Rlim (E3 ubiquitin-protein ligase RLIM) in Mus musculus [Q9WTV7]

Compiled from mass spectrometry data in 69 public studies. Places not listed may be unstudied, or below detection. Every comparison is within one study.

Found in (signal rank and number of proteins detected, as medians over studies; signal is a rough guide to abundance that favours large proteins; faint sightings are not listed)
- induced regulatory T cells | no. 1400 of 3800 (1 study)
- activated CD4+ T cells | no. 1600 of 4600 (2 studies, 1300 to 1800)
- cortical neurons | no. 2700 of 6900 (1 study)
- mini-oocytes | no. 2800 of 6000 (1 study)
- mast cells | no. 3300 of 6600 (1 study)
- cytotoxic T cells | no. 3300 of 6600 (1 study)
- naive CD4+ T cells | no. 2900 of 4500 (1 study)
- gastruloids | no. 3300 of 5500 (1 study)
- NIH-3T3 cells | no. 3600 of 6200 (2 studies, 3000 to 4100)
- CD8+ T cells | no. 4000 of 7900 (1 study)
- immortalized macrophages | no. 3300 of 4900 (1 study)
- Ba/F3 cells | no. 3500 of 5700 (1 study)
- Th2 cells | no. 4000 of 7200 (1 study)
- muscle stem cells | no. 4000 of 6900 (1 study)
- E0771 cells | no. 3800 of 6000 (1 study)
- MH22a cells | no. 3900 of 6300 (1 study)
- kidney | no. 4200 of 6800 (1 study)
- lymph node T cells | no. 4300 of 7000 (1 study)
- embryonic stem cells | no. 4400 of 7000 (4 studies, 4000 to 5500)
- CD4+ T cells | no. 4400 of 7100 (1 study)
- embryonic fibroblasts | no. 4600 of 7700 (5 studies, 3600 to 5400)
- B16-F10 cells | no. 4600 of 7400 (1 study)
- T cells | no. 4900 of 7400 (1 study)
- IMG microglial cells | no. 5100 of 7800 (2 studies, 5000 to 5200)
- ML-1 cells | no. 4900 of 7000 (1 study)
- spleen | no. 5400 of 8300 (1 study)
- hepatoma cells | no. 5600 of 8600 (1 study)
- spinal cord stem cell cultures | no. 5300 of 7700 (1 study)
- blood progenitor cells | no. 5600 of 8300 (1 study)

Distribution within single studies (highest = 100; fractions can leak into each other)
- blastocyst 100, morula 51, MII oocytes 43, late 1-cell embryo 37, down to 4-cell embryo 25
- fractions of neural stem cells: nucleus 100, whole 48, cytosol 28

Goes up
- primary B cells from mouse lymph nodes, activated in culture; LPS + IL-4 stimulation vs naive: 16x (n=3)
- primary B cells from mouse lymph nodes; activated vs naive: 3.8x (n=3)
- CD19+ B cells sorted from lymph nodes of adult C57BL/6 mice; LPS and IL-4 (24 h) vs naive: 3.5x (n=3)
- B cells purified from lymph nodes of adult C57BL/6 mice; anti-CD40 (40 h) vs naive: 2.3x (n=3)
- B cells purified from lymph nodes of adult C57BL/6 mice; anti-CD40 + IL-4 (40 h) vs naive: 4.9x (n=3)
- B cells purified from lymph nodes of adult C57BL/6 mice; anti-IgM (40 h) vs naive: 4.1x (n=3)
- B cells purified from lymph nodes of adult C57BL/6 mice; anti-IgM + anti-CD40 (40 h) vs naive: 5.3x (n=3); this study has 2 more such comparisons
- mouse C3H10T1/2 cells; Acly shRNA knockdown vs control: 3.6x (n=3)
- primary CD4+ T cells from mice transduced with an empty vector; CD3/CD28 activation for 48 h vs non-stimulated, empty vector: 1.5x (n=4)
- CD8+ T cells from wild-type mice; CD3/CD28 stimulation for 48 h vs not stimulated, Foxk1 knockout: 2.5x (n=4)
- EpCAM+ colonic epithelial cells sorted from distal colon of C57BL/6 mice; wild-type C. rodentium-attached cells (6 dpi) vs uninfected: 1.3x (n=3)
- EpCAM+ colonic epithelial cells sorted from distal colon of C57BL/6 mice; CRM12 C. rodentium-attached cells (6 dpi) vs uninfected: 1.4x (n=3)
- mouse embryonic stem cells (E14TG2a) differentiated towards epiblast-like cells; 72 h of epiblast-like cell induction vs untreated: 1.7x (n=4)
- epiblast-like cells differentiated for 48 h from mouse J1 embryonic stem cells vs naive mouse J1 embryonic stem cells cultured in 2i/LIF; epiblast-like cells (48 h differentiation) vs naive embryonic stem cells, both wild type: 2.2x (n=3)
- mouse embryonic stem cell-derived gastruloids; 48 h vs 0 h: 3x (n=3)
- intestinal epithelial cells isolated from the colon of mice; wild-type Citrobacter rodentium infection vs uninfected: 1.6x (n=2)
- mouse oocytes and preimplantation embryos; morula vs 8-cell embryo: 1.8x (n=3)
- neural stem cells differentiated in culture from mouse E14 embryonic stem cells; Mettl9 knockout vs wild type: quantified only in Mettl9 KO (n=3)

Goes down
- subcellular fractions of mouse Ba/F3 cells expressing FLT3-ITD in the juxtamembrane domain; midostaurin (100 nM, 24 h) vs untreated: 1.8x (n=3)
- membrane fraction of bone marrow cells from INR leukemic mice co-cultured with bone marrow endothelial cells; Compound 27 Elovl1 inhibitor (7 days) vs vehicle: 1.5x (n=3)
- primary cortical neurons cultured from E16.5 C57BL/6 mouse embryos; NMDA-induced chemical LTD vs untreated: 1.5x (n=4)
- cultured mouse cells with wild-type ZNG1; Beng50 vs untreated, wild-type cells: quantified only in WT untreated (n=4)
- in vitro activated cytotoxic T lymphocytes from mouse, maintained in IL-2; cycloheximide vs none, during 4.5 h anti-CD3 restimulation, wild type: 4.1x (n=4)
- in vitro activated cytotoxic T lymphocytes from mouse, maintained in IL-2; cycloheximide vs none, during 4.5 h anti-CD3 restimulation, Usp30 knockout: 5x (n=4)
- mouse embryonic fibroblasts with wild-type eIF2α (S/S); 200 nM halofuginone (5 h) vs untreated, in eIF2α S/S cells: 1.8x (n=2)
- mouse embryonic fibroblasts with non-phosphorylatable eIF2α (S51A, A/A); 200 nM halofuginone (5 h) vs untreated, in eIF2α A/A cells: 1.7x (n=2)
- 46C mouse embryonic stem cells; 2i + LIF medium vs serum + LIF medium: 2.1x (n=2)
- mouse embryonic stem cell-derived gastruloids; 120 h vs 0 h: 2.2x (n=3)
- cultured mouse keratinocytes co-cultured with dermal fibroblasts; Foxn1 overexpression vs GFP control, both in normoxia: 1.7x
- cultured mouse keratinocytes co-cultured with dermal fibroblasts; Foxn1 overexpression vs GFP control, both in hypoxia: 1.9x
- kidney of C57BL/6J mice; 4 weeks vs 1 week of age: 1.7x (n=10)
- mouse RAW264.7 macrophage cells; heat stress vs control: 1.8x (n=3)
- phagosomes isolated from RAW264.7 mouse macrophages; IFN-γ activation vs resting: 2.9x (n=3)

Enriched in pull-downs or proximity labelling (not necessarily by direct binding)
- anti-FLAG pull-downs from Atg7 knockout mouse embryonic fibroblasts; ATG7(2) pull-down vs empty vector pull-down: quantified only in ATG7(2) bait (n=3)
- anti-FLAG pull-downs from Eif4a2-knockout mouse embryonic stem cells; FLAG-Eif4a2 PTC pull-down vs empty FLAG vector: quantified only in Eif4a2 PTC (n=3)

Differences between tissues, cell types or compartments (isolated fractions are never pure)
- mouse neural stem cells; nucleus vs whole cell input: 2.1x higher (n=4)
- mouse neural stem cells; nucleus vs cytosol: 3.4x higher (n=4)

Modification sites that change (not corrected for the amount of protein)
- S163 phosphorylation (Q9WTV7): 3T3-L1 adipocytes differentiated in culture from fibroblasts; insulin stimulation vs no insulin, both untreated: quantified only in control insulin (n=4)
- S163 phosphorylation (Q9WTV7): mouse 3T3-L1 adipocytes differentiated in culture; insulin (100 nM, 10 min) vs no insulin, in control cells: 3.9x higher (n=6)
- S163 phosphorylation (Q9WTV7): mouse 3T3-L1 adipocytes differentiated in culture; chronic insulin vs untreated, both insulin-stimulated: 2.8x lower (n=4)
- S163 phosphorylation (Q9WTV7): ULK1/ULK2 double knockout mouse embryonic fibroblasts; HBSS starvation (1 h) vs fed DMEM, in ULK1-re-expressing cells: 2x lower (n=5)
- S163 phosphorylation (Q9WTV7): Erk1-knockout, Erk2-null mouse embryonic stem cells expressing analogue-sensitive Erk2 Q103A and inducible cRAF-ErT2; 4OHT induction of cRAF-ErT2 (2 h) vs non-induced, both with DMSO: 1.9x higher (n=3)
- S194 phosphorylation (Q9WTV7): mouse Ba/F3 pro-B cells expressing JAK2; JAK2 V617F vs wild-type JAK2, both untreated: quantified only in WT untreated (n=4)
- S194 phosphorylation (Q9WTV7): mouse Ba/F3 pro-B cells expressing JAK2; EPO vs untreated, wild-type JAK2: 3.1x higher (n=4)
- S194 phosphorylation (Q9WTV7): hippocampus of adult male C57BL/6N mice; pilocarpine-induced status epilepticus vs mock treatment, both 4 h after, diazepam given to both: 1.8x higher (n=4)
- S194 phosphorylation (Q9WTV7): quiescent primary lung fibroblasts from mice, grown to confluence in culture; 32 °C vs 37 °C, both in 350 mOsm/l medium: 1.5x lower (n=2)
- S227 phosphorylation (Q9WTV7): mouse NIH3T3 cell clones stably expressing human Erk1; day 3 vs day 1 after plating, wild-type Erk1: 4.2x lower (n=3)
- S227 phosphorylation (Q9WTV7): mouse NMuMG mammary epithelial cells stably expressing the indicated construct; Fgfr2 lacking exon 18 overexpression vs GFP: 1.6x higher (n=4)
- S229 phosphorylation (Q9WTV7): mouse Ba/F3 pro-B cells expressing JAK2; ruxolitinib and EPO vs EPO alone, wild-type JAK2: 1.6x higher (n=4)
- S78 phosphorylation (Q9WTV7): Erk1-knockout, Erk2-null mouse embryonic stem cells expressing analogue-sensitive Erk2 Q103A and inducible cRAF-ErT2; 4OHT induction of cRAF-ErT2 (2 h) vs non-induced, both with DMSO: 2.4x higher (n=3)
- S78 phosphorylation (Q9WTV7): Erk1-knockout, Erk2-null mouse embryonic stem cells expressing analogue-sensitive Erk2 Q103A and inducible cRAF-ErT2; 1-NM-PP1 vs DMSO pretreatment, both with 4OHT induction: 2x lower (n=3)